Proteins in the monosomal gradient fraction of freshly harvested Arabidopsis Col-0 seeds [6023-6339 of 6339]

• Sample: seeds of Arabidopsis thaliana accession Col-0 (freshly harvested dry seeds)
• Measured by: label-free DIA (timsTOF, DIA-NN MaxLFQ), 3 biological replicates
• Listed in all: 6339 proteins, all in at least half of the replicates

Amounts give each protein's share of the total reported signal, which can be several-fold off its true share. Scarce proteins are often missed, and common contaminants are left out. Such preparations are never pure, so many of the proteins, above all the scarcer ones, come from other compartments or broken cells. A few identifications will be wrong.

• At4g02290 Endoglucanase 17	1.9 ppm, found in 2 of 3
• EHD1 EH domain-containing protein 1	1.9 ppm, found in 2 of 3
• FHA2 FHA domain-containing protein FHA2	1.9 ppm, found in 2 of 3
• At5g24840 tRNA (guanine-N(7)-)-methyltransferase	1.9 ppm
• At4g13210 Putative pectate lyase 14	1.9 ppm, found in 2 of 3
• POB1 BTB/POZ domain-containing protein POB1	1.8 ppm
• ITN1 Ankyrin repeat-containing protein ITN1	1.8 ppm, found in 2 of 3
• ATL5 RING-H2 finger protein ATL5	1.8 ppm, found in 2 of 3
• At3g04780 PITH domain-containing protein At3g04780	1.8 ppm, found in 2 of 3
• SOL1 Carboxypeptidase SOL1	1.8 ppm
• MKD15.6 C5orf35	1.8 ppm
• At3g60510 3-hydroxyisobutyryl-CoA hydrolase-like protein 1, mitochondrial	1.8 ppm
• At1g17680 Tetratricopeptide repeat (TPR)-containing protein	1.8 ppm, found in 2 of 3
• PDAT2 Putative phospholipid:diacylglycerol acyltransferase 2	1.8 ppm, found in 2 of 3
• MLN1.18 At5g44250	1.8 ppm
• DRIP2 E3 ubiquitin protein ligase DRIP2	1.8 ppm
• At4g26160 Thioredoxin-like 2-1, chloroplastic	1.8 ppm, found in 2 of 3
• B'ALPHA Serine/threonine protein phosphatase 2A 57 kDa regulatory subunit B' alpha isoform	1.8 ppm, found in 2 of 3
• RKP E3 ubiquitin-protein ligase RKP	1.8 ppm, found in 2 of 3
• At5g66330 Leucine-rich repeat (LRR) family protein	1.8 ppm, found in 2 of 3
• At5g14680 Adenine nucleotide alpha hydrolases-like superfamily protein	1.8 ppm
• DWA2 WD repeat-containing protein DWA2	1.8 ppm
• At1g70160 Zinc finger MYND domain protein	1.8 ppm, found in 2 of 3
• GRH1 GRR1-like protein 1	1.8 ppm
• ASB1 Anthranilate synthase beta subunit 1, chloroplastic	1.8 ppm
• At2g18990 Thioredoxin domain-containing protein 9 homolog	1.8 ppm, found in 2 of 3
• KEA4 K(+) efflux antiporter 4	1.8 ppm, found in 2 of 3
• XIW1 Serine-threonine kinase receptor-associated protein	1.8 ppm
• At5g26610 At5g26610	1.8 ppm, found in 2 of 3
• At3g25400 dCTP pyrophosphatase 1	1.8 ppm, found in 2 of 3
• MTERF8 Transcription termination factor MTERF8, chloroplastic	1.8 ppm, found in 2 of 3
• CYP77A4 Cytochrome P450 77A4	1.8 ppm, found in 2 of 3
• HAC1 Histone acetyltransferase HAC1	1.8 ppm, found in 2 of 3
• At1g13160 Protein SDA1	1.8 ppm, found in 2 of 3
• At2g03140 Alpha/beta-Hydrolases superfamily protein	1.8 ppm
• BGAL17 Beta-galactosidase 17	1.8 ppm
• CS26 S-sulfo-L-cysteine synthase (O-acetyl-L-serine-dependent), chloroplastic	1.8 ppm, found in 2 of 3
• MTERF7 Mitochondrial transcription termination factor family protein	1.8 ppm, found in 2 of 3
• CBSCBSPB3 CBS domain-containing protein CBSCBSPB3	1.8 ppm, found in 2 of 3
• OBE2 Protein OBERON 2	1.8 ppm, found in 2 of 3
• At2g21960 Expressed protein	1.8 ppm, found in 2 of 3
• CBE1 Chorismate synthase	1.7 ppm
• TCX5 Protein tesmin/TSO1-like CXC 5	1.7 ppm
• BZIP16 bZIP transcription factor 16	1.7 ppm, found in 2 of 3
• RKF3 Probable LRR receptor-like serine/threonine-protein kinase RKF3	1.7 ppm, found in 2 of 3
• F16L2_40 DNA-binding protein-like	1.7 ppm, found in 2 of 3
• PUB46 Putative U-box domain-containing protein 46	1.7 ppm, found in 2 of 3
• At3g26760 Alcohol dehydrogenase-like protein	1.7 ppm, found in 2 of 3
• SPL14 Squamosa promoter-binding-like protein 14	1.7 ppm, found in 2 of 3
• At5g19950 AT5G19950 protein	1.7 ppm, found in 2 of 3
• NCS6 Cytoplasmic tRNA 2-thiolation protein 1	1.7 ppm, found in 2 of 3
• MQJ16.2 ZPR1 zinc-finger domain protein	1.7 ppm, found in 2 of 3
• LARP6B La-related protein 6B	1.7 ppm
• MED13 Mediator of RNA polymerase II transcription subunit 13	1.7 ppm
• MRS2-3 Magnesium transporter MRS2-3	1.7 ppm, found in 2 of 3
• MTERF14 F8K4.20 protein	1.7 ppm, found in 2 of 3
• TRM4B S-adenosyl-L-methionine-dependent methyltransferases superfamily protein	1.7 ppm, found in 2 of 3
• At2g39270 Probable adenylate kinase 6, chloroplastic	1.7 ppm
• MRE11 Double-strand break repair protein MRE11	1.7 ppm, found in 2 of 3
• AGD4 ADP-ribosylation factor GTPase-activating protein AGD4	1.7 ppm, found in 2 of 3
• CYP21-2 Peptidyl-prolyl cis-trans isomerase CYP21-2	1.7 ppm, found in 2 of 3
• MTG10.5 2-(3-amino-3-carboxypropyl)histidine synthase subunit 1	1.7 ppm, found in 2 of 3
• At1g70180 At1g70180	1.7 ppm, found in 2 of 3
• PPK2 non-specific serine/threonine protein kinase	1.7 ppm
• At5g10800/RRC1 Protein RRC1-like	1.7 ppm, found in 2 of 3
• At1g11320 GDSL esterase/lipase	1.7 ppm, found in 2 of 3
• MTR4 DExH-box ATP-dependent RNA helicase DExH9	1.7 ppm
• CESA2/CESA5/CESA6 Cellulose synthase A catalytic subunit 2 [UDP-forming]	1.7 ppm, found in 2 of 3
• ADF1 Actin-depolymerizing factor 1	1.7 ppm, found in 2 of 3
• HAG1 Histone acetyltransferase GCN5	1.7 ppm, found in 2 of 3
• CNGC6/CNGC9 Probable cyclic nucleotide-gated ion channel 6	1.7 ppm, found in 2 of 3
• ECA4 Calcium-transporting ATPase 4, endoplasmic reticulum-type	1.7 ppm
• JMJ24 E3 ubiquitin-protein ligase JMJ24	1.7 ppm, found in 2 of 3
• XK1 D-ribulose kinase	1.7 ppm, found in 2 of 3
• MJH22.10 At5g63040	1.7 ppm, found in 2 of 3
• WAPL1 Wings apart-like protein 1	1.7 ppm
• SNS1 Chromatin modification-like protein	1.7 ppm
• At5g10900 Serine/threonine-protein phosphatase 7 inactive homolog	1.6 ppm, found in 2 of 3
• ATJ15 Chaperone protein dnaJ 15	1.6 ppm, found in 2 of 3
• VAL1 B3 domain-containing transcription repressor VAL1	1.6 ppm, found in 2 of 3
• At2g05230 At2g05250/F5G3.15	1.6 ppm, found in 2 of 3
• CC1 Transmembrane protein	1.6 ppm, found in 2 of 3
• PMEI12 Pectinesterase inhibitor 12	1.6 ppm, found in 2 of 3
• RBM25 RNA-binding motif protein 25	1.6 ppm
• DGD2 Digalactosyldiacylglycerol synthase 2, chloroplastic	1.6 ppm, found in 2 of 3
• At4g18820 Protein STICHEL-like 3	1.6 ppm, found in 2 of 3
• HBP5 SOUL heme-binding family protein	1.6 ppm
• BAM2 Beta-amylase 2, chloroplastic	1.6 ppm, found in 2 of 3
• EPSIN2 Clathrin interactor EPSIN 2	1.6 ppm
• GBF1 G-box-binding factor 1	1.6 ppm, found in 2 of 3
• At1g02370 Pentatricopeptide repeat-containing protein At1g02370, mitochondrial	1.6 ppm, found in 2 of 3
• MBB18.15 Proline-rich spliceosome-associated (PSP) family protein / zinc knuckle (CCHC-type) family protein	1.6 ppm, found in 2 of 3
• MRF4 MA3 DOMAIN-CONTAINING TRANSLATION REGULATORY FACTOR 4	1.6 ppm, found in 2 of 3
• FIB1 rRNA 2'-O-methyltransferase fibrillarin 1	1.6 ppm, found in 2 of 3
• At3g25805 Transmembrane protein	1.6 ppm, found in 2 of 3
• NOF1 Protein NUCLEOLAR FACTOR 1	1.6 ppm, found in 2 of 3
• RNE Ribonuclease E/G-like protein, chloroplastic	1.6 ppm, found in 2 of 3
• NDX Nodulin homeobox	1.6 ppm, found in 2 of 3
• VPS36 Vacuolar protein sorting-associated protein 36	1.6 ppm, found in 2 of 3
• At1g19170 Pectin lyase-like superfamily protein	1.6 ppm, found in 2 of 3
• UBP26 Ubiquitin carboxyl-terminal hydrolase 26	1.6 ppm, found in 2 of 3
• LOG8 Cytokinin riboside 5'-monophosphate phosphoribohydrolase LOG8	1.6 ppm, found in 2 of 3
• TBL37 Protein trichome birefringence-like 37	1.6 ppm, found in 2 of 3
• At4g23680 AT4g23680/F9D16_150	1.6 ppm, found in 2 of 3
• At5g11910 Alpha/beta-Hydrolases superfamily protein	1.6 ppm, found in 2 of 3
• At5g22620 Probable 2-carboxy-D-arabinitol-1-phosphatase	1.6 ppm
• UBN1 Ubinuclein-1	1.6 ppm, found in 2 of 3
• At4g13270 At4g13270	1.6 ppm, found in 2 of 3
• GRIP Protein GRIP	1.6 ppm
• ALB3 Inner membrane protein ALBINO3, chloroplastic	1.6 ppm, found in 2 of 3
• ACR5 ACT domain-containing protein ACR5	1.5 ppm, found in 2 of 3
• At3g58760 Integrin-linked protein kinase family	1.5 ppm, found in 2 of 3
• SCS9 Putative tRNA (cytidine(32)/guanosine(34)-2'-O)-methyltransferase	1.5 ppm, found in 2 of 3
• TIM21 Probable mitochondrial import inner membrane translocase subunit TIM21	1.5 ppm, found in 2 of 3
• AHASS2 Acetolactate synthase small subunit 2, chloroplastic	1.5 ppm, found in 2 of 3
• At5g13200 GEM-like protein 5	1.5 ppm, found in 2 of 3
• ABIL1 Protein ABIL1	1.5 ppm, found in 2 of 3
• TOUSLED Serine/threonine-protein kinase TOUSLED	1.5 ppm
• MCL19.25 RNA-binding KH domain-containing protein	1.5 ppm, found in 2 of 3
• At1g20770 Vacuolar ATPase assembly protein VMA22	1.5 ppm
• At4g10955 GDSL esterase/lipase At4g10955	1.5 ppm, found in 2 of 3
• At1g32760 At1g32760	1.5 ppm, found in 2 of 3
• MENB 1,4-dihydroxy-2-naphthoyl-CoA synthase, peroxisomal	1.5 ppm, found in 2 of 3
• ALKBH10B RNA demethylase ALKBH10B	1.5 ppm, found in 2 of 3
• ARASP2/ARASP Probable membrane metalloprotease ARASP2, chloroplastic	1.5 ppm
• NOT2A NOT2 / NOT3 / NOT5 family	1.5 ppm, found in 2 of 3
• VLN1 Villin-1	1.5 ppm, found in 2 of 3
• At1g62850 Class I peptide chain release factor	1.4 ppm, found in 2 of 3
• At5g37590 Tetratricopeptide repeat (TPR)-like superfamily protein	1.4 ppm
• At1g55840 At1g55840/F14J16_2	1.4 ppm, found in 2 of 3
• At1g63010 SPX domain-containing membrane protein At1g63010	1.4 ppm, found in 2 of 3
• FPS1 Farnesyl pyrophosphate synthase 1, mitochondrial	1.4 ppm, found in 2 of 3
• CSN5B COP9 signalosome complex subunit 5b	1.4 ppm
• CPK8 Calcium-dependent protein kinase 8	1.4 ppm, found in 2 of 3
• At3g16760 At3g16760	1.4 ppm, found in 2 of 3
• At1g26520 At1g26520	1.4 ppm, found in 2 of 3
• FRS4 Protein FAR1-RELATED SEQUENCE 4	1.4 ppm, found in 2 of 3
• REF6 Lysine-specific demethylase REF6	1.4 ppm, found in 2 of 3
• RH16 DEAD-box ATP-dependent RNA helicase 16	1.4 ppm, found in 2 of 3
• SR45 Serine/arginine-rich splicing factor SR45	1.4 ppm, found in 2 of 3
• At4g37480 Chaperone DnaJ-domain superfamily protein	1.4 ppm, found in 2 of 3
• At2g43110 At2g43110	1.4 ppm, found in 2 of 3
• MEFG2/MEFG1 Elongation factor G-2, mitochondrial	1.4 ppm, found in 2 of 3
• BPL6 RNA-binding (RRM/RBD/RNP motifs) family protein	1.4 ppm, found in 2 of 3
• At4g25290 DNA photolyase	1.4 ppm, found in 2 of 3
• At1g09520 At1g09520/F14J9_18	1.4 ppm, found in 2 of 3
• APS3/APS4 ATP-sulfurylase 3, chloroplastic	1.4 ppm, found in 2 of 3
• PDE327 FAD/NAD(P)-binding oxidoreductase family protein	1.4 ppm
• CALS1/CALS2 Callose synthase 1	1.4 ppm, found in 2 of 3
• MXI22.1 AT5g50310/MXI22_1	1.4 ppm
• At1g11880 GPI mannosyltransferase 2	1.4 ppm
• MMS19 MMS19 nucleotide excision repair protein homolog	1.4 ppm, found in 2 of 3
• CBL9 Calcineurin B-like protein 9	1.4 ppm
• At5g55050 GDSL esterase/lipase At5g55050	1.4 ppm, found in 2 of 3
• MYOB7 Myosin-binding protein 7	1.3 ppm, found in 2 of 3
• PAP20 Probable purple acid phosphatase 20	1.3 ppm, found in 2 of 3
• At1g32360 Zinc finger CCCH domain-containing protein 12	1.3 ppm
• AAP19-1 AP-1 complex subunit sigma-1	1.3 ppm, found in 2 of 3
• At4g10360 AT4G10360 protein	1.3 ppm, found in 2 of 3
• MTERF28 At1g61960	1.3 ppm, found in 2 of 3
• At1g15810 Small ribosomal subunit protein uS15c	1.3 ppm, found in 2 of 3
• AGD6 Probable ADP-ribosylation factor GTPase-activating protein AGD6	1.3 ppm, found in 2 of 3
• At5g28830 Calcium-binding EF hand family protein	1.3 ppm, found in 2 of 3
• MTERF22 Emb|CAB62602.1	1.3 ppm, found in 2 of 3
• NIFU2 NifU-like protein 2, chloroplastic	1.3 ppm
• ABA3 Molybdenum cofactor sulfurase	1.3 ppm, found in 2 of 3
• MORF3 Multiple organellar RNA editing factor 3, mitochondrial	1.3 ppm, found in 2 of 3
• At3g24530 AAA-type ATPase family protein / ankyrin repeat family protein	1.3 ppm, found in 2 of 3
• At1g18470 At1g18470	1.3 ppm, found in 2 of 3
• KAPP Protein phosphatase 2C 70	1.3 ppm, found in 2 of 3
• MXC9.18 Las1-like family protein	1.3 ppm, found in 2 of 3
• MSJ1.2 Dbj|BAA96220.1	1.3 ppm
• TAF14B Transcription initiation factor TFIID subunit 14b	1.3 ppm, found in 2 of 3
• At2g16460 Coiled-coil 90B-like protein (DUF1640)	1.3 ppm, found in 2 of 3
• UGT86A2 UDP-glycosyltransferase 86A2	1.3 ppm, found in 2 of 3
• NPF5.14 Protein NRT1/ PTR FAMILY 5.14	1.3 ppm, found in 2 of 3
• FUT11 Glycoprotein 3-alpha-L-fucosyltransferase A	1.3 ppm, found in 2 of 3
• CBSDUF1 DUF21 domain-containing protein At4g14240	1.3 ppm, found in 2 of 3
• At3g12640 RNA binding (RRM/RBD/RNP motifs) family protein	1.3 ppm, found in 2 of 3
• GBPL1 Guanylate-binding family protein	1.2 ppm, found in 2 of 3
• SP1 E3 ubiquitin-protein ligase SP1	1.2 ppm, found in 2 of 3
• BPL5 At5g46870	1.2 ppm, found in 2 of 3
• BGAL7 Beta-galactosidase 7	1.2 ppm, found in 2 of 3
• TAF1 Transcription initiation factor TFIID subunit 1	1.2 ppm, found in 2 of 3
• GGCT2;3 Gamma-glutamylcyclotransferase 2-3	1.2 ppm, found in 2 of 3
• At4g26650 AT4g26650/T15N24_100	1.2 ppm, found in 2 of 3
• MQL5.26 Sphingomyelin phosphodiesterase	1.2 ppm, found in 2 of 3
• At1g12330 Cyclin-dependent kinase-like protein	1.2 ppm
• FIE Polycomb group protein FERTILIZATION-INDEPENDENT ENDOSPERM	1.2 ppm, found in 2 of 3
• INDH Iron-sulfur protein required for NADH dehydrogenase, mitochondrial	1.2 ppm, found in 2 of 3
• BRCC36A At1g80210/F18B13_28	1.2 ppm, found in 2 of 3
• At4g18970 GDSL esterase/lipase At4g18970	1.2 ppm, found in 2 of 3
• ALA1 Phospholipid-transporting ATPase 1	1.2 ppm
• At4g13710 Probable pectate lyase 15	1.2 ppm, found in 2 of 3
• BGAL4 Beta-galactosidase 4	1.2 ppm, found in 2 of 3
• WNK6 Probable serine/threonine-protein kinase WNK6	1.2 ppm, found in 2 of 3
• At1g77530 O-methyltransferase family protein	1.2 ppm
• MTG10.16 Post-GPI attachment to proteins factor 3	1.2 ppm, found in 2 of 3
• ICME Isoprenylcysteine alpha-carbonyl methylesterase ICME	1.2 ppm, found in 2 of 3
• At2g25430 Putative clathrin assembly protein At2g25430	1.2 ppm, found in 2 of 3
• TFIIB1 Transcription initiation factor IIB-1	1.2 ppm, found in 2 of 3
• F27K19_140 Haloacid dehalogenase-like hydrolase (HAD) superfamily protein	1.2 ppm, found in 2 of 3
• NTP6 PAP/OAS1 substrate-binding domain superfamily	1.2 ppm, found in 2 of 3
• COP1 E3 ubiquitin-protein ligase COP1	1.2 ppm, found in 2 of 3
• APC7 Anaphase-promoting complex subunit 7	1.2 ppm, found in 2 of 3
• At2g16405 At2g16405	1.2 ppm, found in 2 of 3
• COX11 Cytochrome c oxidase assembly protein COX11, mitochondrial	1.2 ppm
• PAP15 Purple acid phosphatase 15	1.2 ppm, found in 2 of 3
• CYS7 Cysteine proteinase inhibitor 7	1.1 ppm, found in 2 of 3
• APC3 Calcium-dependent mitochondrial ATP-magnesium/phosphate carrier protein 3	1.1 ppm, found in 2 of 3
• MQB2.27 DNA-directed RNA polymerase III subunit RPC9	1.1 ppm, found in 2 of 3
• TON2 Probable serine/threonine-protein phosphatase 2A regulatory subunit B'' subunit TON2	1.1 ppm, found in 2 of 3
• FAB1C Putative 1-phosphatidylinositol-3-phosphate 5-kinase FAB1C	1.1 ppm
• ABCG4 ABC transporter G family member 4	1.1 ppm, found in 2 of 3
• At3g49725 GTP-binding protein At3g49725, chloroplastic	1.1 ppm, found in 2 of 3
• AT2 Probable long-chain-alcohol O-fatty-acyltransferase 2	1.1 ppm
• HEXO2 Beta-hexosaminidase 2	1.1 ppm
• MAC12.8 Nuclear factor kappa-B-binding protein	1.1 ppm, found in 2 of 3
• PCP2 F6A14.6 protein	1.1 ppm
• RRP41 Exosome complex component RRP41 homolog	1.1 ppm, found in 2 of 3
• PI4KB1 Phosphatidylinositol 4-kinase beta 1	1.1 ppm, found in 2 of 3
• STY46 Serine/threonine-protein kinase STY46	1.1 ppm, found in 2 of 3
• At2g28360 SIT4 phosphatase-associated family protein	1.1 ppm
• AGD14 Probable ADP-ribosylation factor GTPase-activating protein AGD14	1.1 ppm, found in 2 of 3
• PRMT3 Probable protein arginine N-methyltransferase 3	1.1 ppm, found in 2 of 3
• ASHH2 Histone-lysine N-methyltransferase ASHH2	1.1 ppm, found in 2 of 3
• MAG2L RINT1-like protein MAG2L	1.1 ppm, found in 2 of 3
• CYP705A22 Cytochrome P450 705A22	1.1 ppm, found in 2 of 3
• At4g21570 Organic solute transporter ostalpha protein (DUF300)	1 ppm, found in 2 of 3
• TOM20-4 Mitochondrial import receptor subunit TOM20-4	1 ppm, found in 2 of 3
• At3g22850 Aluminum induced protein with YGL and LRDR motifs	1 ppm, found in 2 of 3
• T2E22.4 AT3g12650/T2E22_103	1 ppm, found in 2 of 3
• KCS9 3-ketoacyl-CoA synthase 9	1 ppm, found in 2 of 3
• CCR4-6 Carbon catabolite repressor protein 4 homolog 6	1 ppm, found in 2 of 3
• DL4450W Transmembrane protein	1 ppm, found in 2 of 3
• ARAC4/ARAC5 Rac-like GTP-binding protein ARAC4	1 ppm, found in 2 of 3
• At1g74280 Alpha/beta-Hydrolases superfamily protein	1 ppm, found in 2 of 3
• PAA1 Copper-transporting ATPase PAA1, chloroplastic	1 ppm, found in 2 of 3
• KEA6 K(+) efflux antiporter 6	1 ppm, found in 2 of 3
• RH26 DEAD-box ATP-dependent RNA helicase 26	1 ppm, found in 2 of 3
• KCS5 3-ketoacyl-CoA synthase 5	1 ppm, found in 2 of 3
• SF1 Splicing factor-like protein 1	0.98 ppm, found in 2 of 3
• At1g12380 DUF7963 domain-containing protein	0.98 ppm, found in 2 of 3
• At4g32560 Paramyosin-like protein	0.97 ppm, found in 2 of 3
• GLX2-1 Hydroxyacylglutathione hydrolase 1, mitochondrial	0.96 ppm, found in 2 of 3
• SKIP5 F-box protein SKIP5	0.96 ppm, found in 2 of 3
• PGPP1 Phosphatidylglycerophosphate phosphatase 1, chloroplastic/mitochondrial	0.95 ppm, found in 2 of 3
• At4g26220 Probable caffeoyl-CoA O-methyltransferase At4g26220	0.93 ppm, found in 2 of 3
• At1g72640 At1g72640	0.93 ppm
• B'ZETA Serine/threonine protein phosphatase 2A 59 kDa regulatory subunit B' zeta isoform	0.92 ppm, found in 2 of 3
• At5g61990 Pentatricopeptide repeat-containing protein At5g61990, mitochondrial	0.92 ppm, found in 2 of 3
• At5g51370 F-box protein At5g51370	0.92 ppm, found in 2 of 3
• DL3025C Zinc ion binding protein	0.91 ppm, found in 2 of 3
• At1g32730 Electron carrier/iron ion-binding protein	0.91 ppm, found in 2 of 3
• ABCI10 ABC transporter I family member 10	0.9 ppm, found in 2 of 3
• PRT1 E3 ubiquitin-protein ligase PRT1	0.89 ppm, found in 2 of 3
• DYRKP-2B Protein kinase superfamily protein	0.88 ppm, found in 2 of 3
• At1g30300 At1g30300	0.87 ppm, found in 2 of 3
• ARAC3 Rac-like GTP-binding protein ARAC3	0.87 ppm, found in 2 of 3
• At4g33380 AT4g33380/F17M5_140	0.86 ppm, found in 2 of 3
• PME7 Probable pectinesterase/pectinesterase inhibitor 7	0.86 ppm, found in 2 of 3
• SAC5 Phosphoinositide phosphatase SAC5	0.86 ppm, found in 2 of 3
• DOT2 SART-1 family protein DOT2	0.85 ppm, found in 2 of 3
• At5g12320 Ankyrin repeat family protein	0.85 ppm, found in 2 of 3
• YUP8H12R.36 Enhancer of polycomb-like protein	0.85 ppm, found in 2 of 3
• EMB1974 NHL domain-containing protein	0.85 ppm, found in 2 of 3
• At1g21000 At1g21000/F9H16_1	0.84 ppm, found in 2 of 3
• PUB43 U-box domain-containing protein 43	0.84 ppm, found in 2 of 3
• RRP6L3 Protein RRP6-like 3	0.84 ppm, found in 2 of 3
• LHCB3 Chlorophyll a-b binding protein 3, chloroplastic	0.84 ppm, found in 2 of 3
• MSL3 Mechanosensitive ion channel protein 3, chloroplastic	0.83 ppm, found in 2 of 3
• At4g17085 Membrane lipoprotein	0.82 ppm, found in 2 of 3
• ECT3 YTH domain-containing protein ECT3	0.81 ppm, found in 2 of 3
• dl4380w At4g16710	0.81 ppm
• RRP7 Ribosomal RNA-processing 7 protein	0.8 ppm, found in 2 of 3
• ABCC3 ABC transporter C family member 3	0.79 ppm, found in 2 of 3
• HUB2 E3 ubiquitin-protein ligase BRE1-like 2	0.79 ppm, found in 2 of 3
• RPP8L4 Probable disease resistance RPP8-like protein 4	0.78 ppm, found in 2 of 3
• At3g24040 Core-2/I-branching beta-1,6-N-acetylglucosaminyltransferase family protein	0.77 ppm, found in 2 of 3
• At2g46260/POB1 BTB/POZ domain-containing protein At2g46260	0.74 ppm, found in 2 of 3
• UGT92A1 UDP-glycosyltransferase 92A1	0.73 ppm, found in 2 of 3
• At1g74780 F25A4.25 protein	0.73 ppm, found in 2 of 3
• UVH1 DNA repair endonuclease UVH1	0.73 ppm, found in 2 of 3
• ECT4 YTH domain-containing protein ECT4	0.72 ppm, found in 2 of 3
• ATHD-1 Emb|CAB87702.1	0.7 ppm, found in 2 of 3
• DL3800W OBP33pep like protein	0.7 ppm, found in 2 of 3
• MOB1A MOB kinase activator-like 1A	0.7 ppm, found in 2 of 3
• ACP3 Acyl carrier protein 3, chloroplastic	0.69 ppm, found in 2 of 3
• MAIL3 Serine/threonine-protein phosphatase 7 long form homolog	0.69 ppm, found in 2 of 3
• SPL1 Squamosa promoter-binding-like protein 1	0.69 ppm, found in 2 of 3
• At4g19150 Ankyrin repeat family protein	0.69 ppm, found in 2 of 3
• KIN13A Kinesin-like protein KIN-13A	0.68 ppm, found in 2 of 3
• Z97340.18 At4g16100	0.67 ppm, found in 2 of 3
• MCA23.17 C2HC zinc finger plants domain-containing protein	0.67 ppm, found in 2 of 3
• RNC1 Ribonuclease III domain-containing protein RNC1, chloroplastic	0.66 ppm, found in 2 of 3
• WRKY4 Probable WRKY transcription factor 4	0.66 ppm, found in 2 of 3
• AHP3 Histidine-containing phosphotransfer protein 3	0.66 ppm, found in 2 of 3
• ENGASE1 Cytosolic endo-beta-N-acetylglucosaminidase 1	0.61 ppm, found in 2 of 3
• At3g24190 AT3g24190/MUJ8_17	0.6 ppm, found in 2 of 3
• MYH9.9 Splicing factor, CC1-like protein	0.59 ppm, found in 2 of 3
• RKL1 Probable inactive receptor kinase At1g48480	0.59 ppm, found in 2 of 3
• At1g02150 Pentatricopeptide repeat-containing protein At1g02150	0.58 ppm, found in 2 of 3
• EXO70H7 Exocyst subunit Exo70 family protein	0.58 ppm, found in 2 of 3
• GPDHC1 Glycerol-3-phosphate dehydrogenase [NAD(+)] GPDHC1, cytosolic	0.57 ppm, found in 2 of 3
• APC5 Anaphase-promoting complex subunit 5	0.57 ppm, found in 2 of 3
• POLD3 DNA polymerase delta subunit 3	0.53 ppm
• At3g13940 DNA binding / DNA-directed RNA polymerase	0.51 ppm, found in 2 of 3
• At5g51140 RNA pseudouridine synthase 7	0.49 ppm, found in 2 of 3
• MHK10.4 Nucleolar protein gar2-like protein	0.49 ppm, found in 2 of 3
• ALB3L3 ALBINO3-like protein 3, mitochondrial	0.48 ppm, found in 2 of 3
• RF9/RDL6 Probable disease resistance protein RF9	0.47 ppm, found in 2 of 3
• KIN7K Kinesin-like protein KIN-7K, chloroplastic	0.46 ppm, found in 2 of 3
• MORC4 Protein MICRORCHIDIA 4	0.46 ppm, found in 2 of 3
• At2g33630 At2g33630/F4P9.40	0.45 ppm, found in 2 of 3
• PGM48 Plastoglobule-localized metallopeptidase 48, chloroplastic	0.39 ppm, found in 2 of 3
• MXK3.5 At5g64830	0.36 ppm, found in 2 of 3
• At1g05960 ARM repeat superfamily protein	0.34 ppm, found in 2 of 3